## Mesocricetus auratus Hnrnpr Heterogeneous nuclear ribonucleoprotein R isoform X2

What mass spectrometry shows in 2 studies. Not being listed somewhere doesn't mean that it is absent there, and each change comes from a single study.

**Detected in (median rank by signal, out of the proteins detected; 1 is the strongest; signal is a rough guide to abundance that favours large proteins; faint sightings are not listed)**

* BHK-21 cells: #640 of 7000 (1 study)
* inferior colliculus: #1100 of 5000 (1 study)

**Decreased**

* hamster BHK-21 fibroblast cells | 4 °C cold exposure vs 37 °C | 1.3× (n=4)